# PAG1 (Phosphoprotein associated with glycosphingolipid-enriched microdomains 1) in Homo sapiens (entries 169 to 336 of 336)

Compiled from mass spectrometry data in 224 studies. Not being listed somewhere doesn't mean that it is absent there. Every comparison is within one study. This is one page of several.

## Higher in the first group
- human gingival fibroblasts cultured in vitro | HSV-1 infection 72 h vs 0 h | 3.1x (n=3)
- patient-derived GNS166 glioma stem cells cultured as adherent neural stem cell cultures | 5 µM FRB44 vs untreated | 3x (n=4)
- patient-derived GNS166 glioma stem cells cultured as adherent neural stem cell cultures | 5 µM FRB56 vs untreated | 3.3x (n=4)
- extracellular vesicles from human HEK-293T cells | TSPAN2 overexpression vs CD63 overexpression | 5.3x (n=3)
- NP-40-insoluble fraction of human IMR90 lung fibroblasts | replicative senescent vs proliferative | 2x (n=4)
- NP-40-insoluble fraction of human IMR90 lung fibroblasts | replicative senescent vs proliferative, both ATP-supplemented | 1.8x (n=4)
- NP-40-soluble fraction of human IMR90 lung fibroblasts | replicative senescent vs proliferative | 1.8x (n=4)
- NP-40-soluble fraction of human IMR90 lung fibroblasts | replicative senescent vs proliferative, both ATP-supplemented | 1.9x (n=4)
- total lysate of human IMR90 lung fibroblasts | replicative senescent vs proliferative | 1.7x (n=4)
- proliferative early-passage human IMR90 lung fibroblasts | serum starvation (0.01% FBS, 1 day) vs complete medium | 1.6x (n=3)
- human IMR90 lung fibroblasts | replicative senescence vs proliferative cells | 1.8x (n=4)
- human IMR90 lung fibroblasts | replicative senescence vs proliferative | 1.6x (n=4)
- human hiPSC-derived Ngn2-induced neurons vs human hiPSCs | Ngn2-induced neurons (18 days) vs hiPSCs | 7.1x (n=2)
- human iPSC-derived cells carrying doxycycline-inducible NGN2, cultured feeder-free | day 7 of neuronal induction vs undifferentiated iPSCs | quantified only in Day 7 neurons (n=3)
- human iPSC-derived cells carrying doxycycline-inducible NGN2, cultured feeder-free | day 14 of neuronal induction vs undifferentiated iPSCs | quantified only in Day 14 neurons (n=3)
- human Ff-I01 iPSCs differentiated into hepatocyte-like cells in 2D culture | day 4 of differentiation vs day 0 iPSCs | 15x (n=2)
- human Ff-I01 iPSCs differentiated into hepatocyte-like cells in 2D culture | day 7 of differentiation vs day 0 iPSCs | 13x (n=3)
- human Ff-I01 iPSCs differentiated into hepatocyte-like cells in 2D culture | day 9 of differentiation vs day 0 iPSCs | 10x (n=3)
- human Ff-I01 iPSCs differentiated into hepatocyte-like cells in 2D culture | day 11 of differentiation vs day 0 iPSCs | 8x (n=3); this study has 2 more such comparisons
- human JMSU1 bladder cancer cells | erdafitinib-resistant vs parental | 2.5x (n=3)
- human K029A melanoma cells | pitavastatin (24 h) vs DMSO, in BRAF-inhibitor resistant cells | 1.3x (n=3)
- liver tissue from patients with hepatocellular carcinoma | hepatocellular carcinoma tumor vs adjacent non-tumor tissue | 2.4x (n=124)
- human LUHMES cells differentiated towards neurons in culture | day 15 of differentiation vs day 0, wild type | quantified only in WT day 15 (n=3)
- human MDA-MB-231 breast cancer cells | palbociclib (7 days) vs DMSO, in serum-containing medium | 1.8x (n=2)
- human MDA-MB-231 breast cancer cells | palbociclib (7 days) vs DMSO, serum-free medium for the last 24 h | 1.4x (n=3)
- hSYN1::dTomato-positive cells FACS-sorted from telencephalic organoids grown from human H9 dual reporter stem cells | day 120 vs day 40 in hSYN1::dTomato+ neurons | 3.4x (n=3)
- pancreatic cells differentiated in vitro from human embryonic stem cell line HUES8 | day 59 duct-like organoids vs day 13 pancreatic progenitors | 4.6x (n=3)
- human PSN1 pancreatic cancer cells | JNJ-64619178 plus indisulam (96 h) vs DMSO | 1.9x (n=8)
- human RC-K8 lymphoma cell clones | ZNF217 knockout vs wild type | 2.1x (n=4)
- human ReNcell neural stem cells differentiated into neurons | day 3 vs day 0 of neuronal induction, 2D culture | 2.6x (n=2)
- human ReNcell neural stem cells differentiated into neurons | day 8 vs day 0 of neuronal induction, 2D culture | 4.1x (n=2)
- human ReNcell neural stem cells differentiated into neurons | day 18 vs day 0 of neuronal induction, 2D culture | 3.2x (n=2)
- human ReNcell neural stem cells differentiated into neurons | day 3 vs day 0 of neuronal induction, 3D culture | 2.4x (n=2); this study has 2 more such comparisons
- in vitro differentiated human SGBS adipocytes | 10 µM TBBPA vs DMSO (8 days) | quantified only in TBBPA 10 µM 8d (n=4)
- intact dorsal forebrain-enriched telencephalic organoids grown from human H9 embryonic stem cells | day 60 vs day 40 | 1.3x (n=3)
- PMA-differentiated human THP-1 macrophages vs human THP-1 cells | PMA-differentiated M0 macrophages vs undifferentiated THP-1 monocytes | 1.9x (n=3)
- human U1 promonocytic cells latently infected with HIV-1 | prostratin vs untreated | 1.4x (n=3)
- human UM-Chor1 chordoma cells expressing Cas9 | TBXT-inhibiting DARPin D4 vs control DARPin E3_5, both with non-targeting sgRNA | 1.8x (n=3)
- human UM-Chor1 chordoma cells expressing Cas9 | TBXT-inhibiting DARPin D4 vs control DARPin E3_5, both with IGFBP3 knockout | 2x (n=3)

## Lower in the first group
- extracellular vesicles isolated from human amniotic fluid | term vs second trimester gestation | 3x (n=6)
- human HEK293T cells | MG132 vs DMSO in complete medium | 2x (n=4)
- human HEK293T cells | MLN4924 vs DMSO in complete medium | 1.9x (n=4)
- human HEK293T cells | MG132 vs DMSO in cysteine-free medium | 2.3x (n=4)
- human HEK293T cells | MLN4924 vs DMSO in cysteine-free medium | 2x (n=4)
- human Huh7 hepatoma cells | MERS-CoV infection (24 h) vs mock | 1.4x (n=3)
- human induced pluripotent stem cells 201B7 vs human dermal fibroblasts HDF1388 in culture | iPSC 201B7 vs parental dermal fibroblasts | quantified only in Fibroblasts (n=3)
- small extracellular vesicles from the supernatant of human iPSC-derived astrocytes | JC polyomavirus infection (day 14) vs mock infection | 1.8x (n=4)
- small extracellular vesicles from the supernatant of human iPSC-derived astrocytes | JC polyomavirus infection (day 21) vs mock infection | 1.9x (n=4)
- small extracellular vesicles from the supernatant of human iPSC-derived astrocytes | JC polyomavirus infection (day 28) vs mock infection | 1.9x (n=4)
- small extracellular vesicles from the supernatant of human iPSC-derived astrocytes | TNFα and IL-1β stimulation (14 days) vs unstimulated | 3x (n=5)
- human K029A melanoma cells | chronic BRAF-inhibitor resistant vs parental, both DMSO-treated | 8.7x (n=3)
- immortalized human KM155C25 skeletal muscle satellite cells | differentiation day 2 (48 h) vs proliferating myoblasts (day -1) | 1.3x (n=3)
- immortalized human KM155C25 skeletal muscle satellite cells | differentiation day 3 (72 h) vs proliferating myoblasts (day -1) | 1.5x (n=3)
- immortalized human KM155C25 skeletal muscle satellite cells | differentiation day 4 (96 h) vs proliferating myoblasts (day -1) | 1.5x (n=3)
- lung tissue of non-small cell lung cancer patients | lung tumor vs normal tumor-adjacent tissue | 1.9x (n=25)
- early-stage non-small cell lung cancer tumours | large cell neuroendocrine carcinoma vs adenocarcinoma | 1.3x (n=10)
- human MOLM-14 acute myeloid leukemia cells | 100 nM crenolanib vs DMSO control | 1.4x (n=3)
- human MOLM-14 acute myeloid leukemia cells | crenolanib plus HPI-1 combination vs DMSO control | 1.4x (n=3)
- extracellular vesicles secreted by human MOLM-14 acute myeloid leukemia cells | 100 nM crenolanib vs DMSO control | 2.4x (n=3)
- extracellular vesicles secreted by human MOLM-14 acute myeloid leukemia cells | 10 nM crenolanib plus 50 nM HPI-1 vs DMSO control | 1.8x (n=3)
- human PC-3 prostate cancer cells | β-boswellic acid (50 µM, 48 h) vs untreated | 1.9x (n=3)
- human SH-SY5Y neuroblastoma cells | differentiation for 10 days vs undifferentiated, wild type | 1.7x (n=3)
- human SU-DHL-6 diffuse large B cell lymphoma cells | DOT1L inhibitor plus EZH2 inhibitor vs DMSO | 1.6x (n=4)
- human THP-1 cells | Semliki Forest virus infection vs mock | 4.2x (n=4)

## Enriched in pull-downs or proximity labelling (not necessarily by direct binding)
- anti-HA pull-downs from human HEK293 cells | wild-type HA-N-MYC pull-down vs control pull-down | 2.7x (n=2)
- streptavidin pull-downs from human Flp-In T-REx HEK293 cells expressing BirA* fusion proteins, treated with tetracycline and biotin | EPHB6-BirA*-FLAG pull-down vs YFP-BirA*-FLAG control | 7.4x (n=3)
- streptavidin pull-downs of miniTurbo proximity labelling in human Flp-In T-REx 293 cells | LYN-miniTurbo pull-down vs GFP-miniTurbo, both DMSO | 11x (n=3)
- click chemistry streptavidin pull-downs (hydroxylamine eluted) from human HEK293T cells | alk-16 labelling vs DMSO, both hydroxylamine eluted | quantified only in alk-16 (n=3)
- streptavidin pull-downs of APEX2-biotinylated proteins from human HEK293T cells | late endosome/lysosome APEX2 (LAMTOR1) vs cytosolic APEX2 (NES) | 2.6x (n=3)
- streptavidin pull-downs of APEX2-labelled proteins from human HEK293T cells expressing APEX2 fusion constructs | ZFP36L1 zinc-finger mutant-APEX2 pull-down vs GFP-APEX2 control | quantified only in L1 mutant (n=3)
- streptavidin pull-downs from human HEK293 T-REx cells expressing BirA*-FLAG fusions, induced with tetracycline and treated with biotin | EPHA2-BirA*-FLAG BioID vs YFP-BirA*-FLAG control | 5.8x (n=3)
- streptavidin pull-downs from human cells with doxycycline-induced NRAS Q61R expression after 14 days of senescence induction | 673A-MA probe pull-down vs DMSO no-probe control | quantified only in 673A-MA probe (n=4)

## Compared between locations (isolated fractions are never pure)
- Homo sapiens CD4+ T cells | membrane/organelle fraction vs cytosol, resting cells | 3.6x higher (n=3)
- Homo sapiens foreskin fibroblasts | nuclear vs cytoplasmic fraction, mock-infected | quantified only in Nucleus mock (n=3)
- Homo sapiens | immortalized HCMEC/D3 cells vs primary HBMVEC | 10x higher (n=3)
- human HEK293T cells expressing cleavable epitope-tagged REEP5 | microsomes vs cell lysate | 1.8x higher (n=3)
- extracellular vesicles from conditioned medium of human Jurkat cells | 30,000 g pellet vs 10,000 g pellet | 1.8x higher (n=3)
- extracellular vesicles from conditioned medium of human Jurkat cells | 100,000 g pellet vs 10,000 g pellet | 2.3x higher (n=3)
- sorted cells of the IDH1-mutant astrocytoma-derived line LGG275 after growth factor withdrawal | CD44-negative GLAST-negative oligodendrocyte-like cells vs CD44-positive GLAST-positive astrocyte-like cells | 2.2x lower (n=3)
- Homo sapiens | hSYN1::dTomato+ neurons vs SOX2::EGFP+ progenitors at day 120 | 2.1x higher (n=3)

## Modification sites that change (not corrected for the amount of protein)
- S150 phosphorylation (Q9NWQ8): human cardiac myocytes (HCM) in culture | 10% serum (10 min) vs untreated | 2.8x lower (n=4)
- S150 phosphorylation (Q9NWQ8): human skin-derived mast cells cultured from skin | SCF (30 min) vs untreated | 2.8x lower (n=3)
- S150 phosphorylation (Q9NWQ8): human skin-derived mast cells cultured from foreskin tissue | SCF (30 min) vs untreated | 2.8x lower (n=3)
- S171 phosphorylation (Q9NWQ8): human BL-2 Burkitt lymphoma cells | 30 min anti-IgM stimulation vs unstimulated, both with DMSO solvent | 2.1x lower (n=2)
- S171 phosphorylation (Q9NWQ8): human RC-K8 lymphoma cell clones | ZNF217 knockout vs wild type | 3x higher (n=4)
- S201 phosphorylation (Q9NWQ8): washed blood platelets from healthy adult volunteers | CRP-XL (10 µg/ml, 5 min) vs resting | 5.5x higher (n=5)
- S229 phosphorylation (Q9NWQ8): human BL-2 Burkitt lymphoma cells | 30 min anti-IgM stimulation vs unstimulated, both with DMSO solvent | 1.9x lower (n=2)
- S229 phosphorylation (Q9NWQ8): human cardiac myocytes (HCM) in culture | 10% serum (10 min) vs untreated | 2.8x lower (n=4)
- S229 phosphorylation (Q9NWQ8): human ML-1 cells | 10% serum (10 min) vs untreated | 2.9x lower (n=4)
- S229 phosphorylation (Q9NWQ8): human PANC-1 pancreatic carcinoma cells | vvDD-IL2 vaccinia virus infection vs mock | 1.4x higher (n=4)
- S229 phosphorylation (Q9NWQ8): human RC-K8 lymphoma cell clones | ZNF217 knockout vs wild type | 3.4x higher (n=4)
- S229 phosphorylation (Q9NWQ8): human skin-derived mast cells cultured from skin | SCF (8 min) vs untreated | 10x lower (n=3)
- S239 phosphorylation (Q9NWQ8): human BL-2 Burkitt lymphoma cells | 30 min anti-IgM stimulation vs unstimulated, both with DMSO solvent | 2x higher (n=2)
- S239 phosphorylation (Q9NWQ8): human cardiac myocytes (HCM) in culture | 10% serum (10 min) vs untreated | 2.9x lower (n=4)
- S239 phosphorylation (Q9NWQ8): human DLD-1 cells | 10% serum (10 min) vs untreated | 7.7x lower (n=4)
- S239 phosphorylation (Q9NWQ8): human ML-1 cells | 10% serum (10 min) vs untreated | 2.6x lower (n=4)
- S288 phosphorylation (Q9NWQ8): human RC-K8 lymphoma cell clones | ZNF217 knockout vs wild type | 3.3x higher (n=4)
- S288 phosphorylation (Q9NWQ8): human RPE1 epithelial cells | DYRK1B-SFB overexpression (doxycycline, 36 h) vs DYRK1B control line | 1.3x lower (n=2)
- S295 phosphorylation (Q9NWQ8): human cardiac myocytes (HCM) in culture | 10% serum (10 min) vs untreated | 1.9x higher (n=4)
- S295 and/or S298 phosphorylation (Q9NWQ8): human 5637 bladder cancer cells | hypoxia and glucose deprivation vs normoxia and glucose-replete | 2.7x higher (n=3)
- S295 and/or S298 phosphorylation (Q9NWQ8): human foreskin fibroblast HFF-1 cells | monkeypox virus infection (24 h) vs mock | 2.1x lower (n=5)
- S295 and/or S298 phosphorylation (Q9NWQ8): human OVCAR5 ovarian cancer cells | cisplatin for 24 h vs untreated, V5 control cells | 3.2x higher (n=4)
- S295 and/or S298 phosphorylation (Q9NWQ8): human OVCAR5 ovarian cancer cells | cisplatin for 24 h vs untreated, V5-CT45 cells | 2.7x higher (n=4)
- S296 phosphorylation (Q9NWQ8): human BL-2 Burkitt lymphoma cells | 30 min anti-IgM stimulation vs unstimulated, both with DMSO solvent | 3x higher (n=2)
- S296 phosphorylation (Q9NWQ8): human PANC-1 pancreatic carcinoma cells | vvDD-IL2 vaccinia virus infection vs mock | 1.9x higher (n=4)
- S296 phosphorylation (Q9NWQ8): human RPE1 epithelial cells | DYRK1B-SFB overexpression (doxycycline, 36 h) vs DYRK1B control line | 1.4x higher (n=2)
- S298 phosphorylation (Q9NWQ8): human BL-2 Burkitt lymphoma cells | 30 min anti-IgM stimulation vs unstimulated, both with DMSO solvent | 1.4x higher (n=2)
- S298 phosphorylation (Q9NWQ8): human cardiac myocytes (HCM) in culture | 10% serum (10 min) vs untreated | 1.9x higher (n=4)
- S298 phosphorylation (Q9NWQ8): human PANC-1 pancreatic carcinoma cells | vvDD-IL2 vaccinia virus infection vs mock | 1.3x higher (n=4)
- S298 phosphorylation (Q9NWQ8): human RC-K8 lymphoma cell clones | ZNF217 knockout vs wild type | 3.3x higher (n=4)
- S298 phosphorylation (Q9NWQ8): human skin-derived mast cells cultured from skin | SCF (30 min) vs untreated | 1.8x higher (n=3)
- S298 phosphorylation (Q9NWQ8): human skin-derived mast cells cultured from foreskin tissue | SCF (30 min) vs untreated | 1.8x higher (n=3)
- S351 phosphorylation (Q9NWQ8): human cardiac myocytes (HCM) in culture | 10% serum (10 min) vs untreated | 20x lower (n=4)
- S353 phosphorylation (Q9NWQ8): human ML-1 cells | 10% serum (10 min) vs untreated | 6.1x lower (n=4)
- S354 phosphorylation (Q9NWQ8): human RC-K8 lymphoma cell clones | ZNF217 knockout vs wild type | 2.2x higher (n=4)
- S50 phosphorylation (Q9NWQ8): human BL-2 Burkitt lymphoma cells | 30 min anti-IgM stimulation vs unstimulated, both with DMSO solvent | 2.1x higher (n=2)
- S61 phosphorylation (Q9NWQ8): human cardiac myocytes (HCM) in culture | 10% serum (10 min) vs untreated | 4.3x higher (n=4)
- T392 phosphorylation (Q9NWQ8): human SU-DHL-4 cells | additional 10% serum (10 min) vs untreated | 35x lower (n=4)
- Y163 tyrosine phosphorylation (Q9NWQ8): human DOHH2 B-cell lymphoma cells | CSK inhibitor (15 min) vs DMSO | 3x higher (n=3)
- Y163 tyrosine phosphorylation (Q9NWQ8): human HBL1 B-cell lymphoma cells | CSK inhibitor (15 min) vs DMSO | 3.9x higher (n=3)
- Y163 tyrosine phosphorylation (Q9NWQ8): human HBL1 B-cell lymphoma cells | CSK inhibitor (120 min) vs DMSO | 2.1x higher (n=3)
- Y163 phosphorylation (Q9NWQ8): human MCF10A cells, confluent, 24 h after medium change | PTPRK knockout vs wild type | 1.9x lower (n=3)
- Y163 phosphotyrosine (Q9NWQ8): human TMD8 lymphoma cells expressing BTK | pirtobrutinib vs DMSO in wild-type BTK cells | 1.8x higher (n=2)
- Y163 phosphotyrosine (Q9NWQ8): human TMD8 lymphoma cells expressing BTK | pirtobrutinib vs DMSO in BTK L528W cells | 1.5x higher (n=3)
- Y163 tyrosine phosphorylation (Q9NWQ8): human TMD8 B-cell lymphoma cells | CSK inhibitor (120 min) vs DMSO | 4.1x lower (n=3)
- Y181 tyrosine phosphorylation (Q9NWQ8): human DOHH2 B-cell lymphoma cells | CSK inhibitor (15 min) vs DMSO | 3.7x higher (n=3)
- Y181 tyrosine phosphorylation (Q9NWQ8): human HBL1 B-cell lymphoma cells | CSK inhibitor (15 min) vs DMSO | 1.6x higher (n=3)
- Y181 phosphorylation (Q9NWQ8): human MCF10A cells, confluent, 24 h after medium change | PTPRK knockout vs wild type | 1.7x lower (n=3)
- Y181 tyrosine phosphorylation (Q9NWQ8): human TMD8 B-cell lymphoma cells | CSK inhibitor (120 min) vs DMSO | 6.9x lower (n=3)
- Y227 phosphorylation (Q9NWQ8): human BL-2 Burkitt lymphoma cells | 30 min anti-IgM stimulation vs unstimulated, both with DMSO solvent | 1.6x lower (n=2)
- Y227 phosphotyrosine (Q9NWQ8): washed blood platelets from healthy adult volunteers | CRP-XL (10 µg/ml, 5 min) vs resting | 1.7x lower (n=5)
- Y227 tyrosine phosphorylation (Q9NWQ8): human DOHH2 B-cell lymphoma cells | CSK inhibitor (15 min) vs DMSO | 4.4x higher (n=3)
- Y227 tyrosine phosphorylation (Q9NWQ8): human DOHH2 B-cell lymphoma cells | CSK inhibitor (120 min) vs DMSO | 2.5x higher (n=3)
- Y227 tyrosine phosphorylation (Q9NWQ8): human HBL1 B-cell lymphoma cells | CSK inhibitor (15 min) vs DMSO | 3.8x higher (n=3)
- Y227 tyrosine phosphorylation (Q9NWQ8): human HBL1 B-cell lymphoma cells | CSK inhibitor (120 min) vs DMSO | 2.7x higher (n=3)
- Y227 phosphorylation (Q9NWQ8): human MCF10A cells, confluent, 24 h after medium change | PTPRK knockout vs wild type | 1.9x lower (n=3)
- Y227 phosphotyrosine (Q9NWQ8): human TMD8 lymphoma cells expressing BTK | pirtobrutinib vs DMSO in wild-type BTK cells | 2x higher (n=2)
- Y227 tyrosine phosphorylation (Q9NWQ8): human TMD8 B-cell lymphoma cells | CSK inhibitor (15 min) vs DMSO | 1.6x higher (n=3)
- Y227 tyrosine phosphorylation (Q9NWQ8): human TMD8 B-cell lymphoma cells | CSK inhibitor (120 min) vs DMSO | 1.8x lower (n=3)
- Y317 phosphotyrosine (Q9NWQ8): washed blood platelets from healthy adult volunteers | CRP-XL (10 µg/ml, 5 min) vs resting | 1.4x lower (n=5)
- Y317 tyrosine phosphorylation (Q9NWQ8): human DOHH2 B-cell lymphoma cells | CSK inhibitor (15 min) vs DMSO | 2.2x higher (n=3)
- Y317 tyrosine phosphorylation (Q9NWQ8): human HBL1 B-cell lymphoma cells | CSK inhibitor (15 min) vs DMSO | 2.8x higher (n=3)
- Y317 tyrosine phosphorylation (Q9NWQ8): human HBL1 B-cell lymphoma cells | CSK inhibitor (120 min) vs DMSO | 2.5x higher (n=3)
- Y317 tyrosine phosphorylation (Q9NWQ8): human TMD8 B-cell lymphoma cells | CSK inhibitor (120 min) vs DMSO | 2x lower (n=3)
- Y317 phosphotyrosine (Q9NWQ8): orthotopic xenograft tumours of human HPAF-II pancreatic cancer cells in NSG mice | ETC-159 (56 h) vs vehicle | 1.8x higher (n=5)
- Y341 phosphotyrosine (Q9NWQ8): human 786-O renal cell carcinoma cells | dasatinib (2 h) vs untreated | 6x lower (n=2)
- Y341 tyrosine phosphorylation (Q9NWQ8): human DOHH2 B-cell lymphoma cells | CSK inhibitor (15 min) vs DMSO | 3.1x higher (n=3)
- Y341 tyrosine phosphorylation (Q9NWQ8): human HBL1 B-cell lymphoma cells | CSK inhibitor (15 min) vs DMSO | 4.2x higher (n=3)
- Y341 tyrosine phosphorylation (Q9NWQ8): human HBL1 B-cell lymphoma cells | CSK inhibitor (120 min) vs DMSO | 2x higher (n=3)
- Y341 tyrosine phosphorylation (Q9NWQ8): human TMD8 B-cell lymphoma cells | CSK inhibitor (120 min) vs DMSO | 7.5x lower (n=3)
- Y359 phosphotyrosine (Q9NWQ8): human 786-O renal cell carcinoma cells | dasatinib (2 h) vs untreated | 6x lower (n=2)
- Y359 phosphorylation (Q9NWQ8): human cardiac myocytes (HCM) in culture | 10% serum (10 min) vs untreated | 2.2x lower (n=4)
- Y359 tyrosine phosphorylation (Q9NWQ8): human DOHH2 B-cell lymphoma cells | CSK inhibitor (15 min) vs DMSO | 3.4x higher (n=3)
- Y359 tyrosine phosphorylation (Q9NWQ8): human HBL1 B-cell lymphoma cells | CSK inhibitor (15 min) vs DMSO | 2.4x higher (n=3)
- Y359 phosphorylation (Q9NWQ8): human MCF10A cells, confluent, 24 h after medium change | PTPRK knockout vs wild type | 1.8x lower (n=3)
- Y359 tyrosine phosphorylation (Q9NWQ8): human TMD8 B-cell lymphoma cells | CSK inhibitor (120 min) vs DMSO | 6x lower (n=3)
- Y387 tyrosine phosphorylation (Q9NWQ8): human DOHH2 B-cell lymphoma cells | CSK inhibitor (15 min) vs DMSO | 2.4x higher (n=3)
- Y387 tyrosine phosphorylation (Q9NWQ8): human TMD8 B-cell lymphoma cells expressing analog-sensitive CSK-T266G | 3-IB-PP1 (15 min) vs DMSO | 3.5x higher (n=2)
- Y387 tyrosine phosphorylation (Q9NWQ8): human TMD8 B-cell lymphoma cells | CSK inhibitor (15 min) vs DMSO | 2.2x higher (n=3)
- Y417 tyrosine phosphorylation (Q9NWQ8): human DOHH2 B-cell lymphoma cells | CSK inhibitor (15 min) vs DMSO | 2.4x higher (n=3)
- Y417 phosphorylation (Q9NWQ8): human H1975 lung adenocarcinoma cells | osimertinib-resistant AZR3 vs sensitive parental, both DMSO-treated | 3.4x lower (n=3)
- Y417 phosphorylation (Q9NWQ8): human H1975 lung adenocarcinoma cells | osimertinib-resistant AZR4 vs sensitive parental, both DMSO-treated | 3.2x lower (n=3)
- Y417 tyrosine phosphorylation (Q9NWQ8): human HBL1 B-cell lymphoma cells | CSK inhibitor (15 min) vs DMSO | 3.1x higher (n=3)
- Y417 tyrosine phosphorylation (Q9NWQ8): human HBL1 B-cell lymphoma cells | CSK inhibitor (120 min) vs DMSO | 1.9x higher (n=3)
- Y417 phosphorylation (Q9NWQ8): human MCF10A cells, confluent, 24 h after medium change | PTPRK knockout vs wild type | 1.8x lower (n=3)
- Y417 phosphorylation (Q9NWQ8): human skin-derived mast cells cultured from skin | SCF (8 min) vs untreated | 2.1x lower (n=3)
- Y417 phosphorylation (Q9NWQ8): human skin-derived mast cells cultured from foreskin tissue | SCF (8 min) vs untreated | 2.1x lower (n=3)
- Y417 tyrosine phosphorylation (Q9NWQ8): human TMD8 B-cell lymphoma cells | CSK inhibitor (120 min) vs DMSO | 5.1x lower (n=3)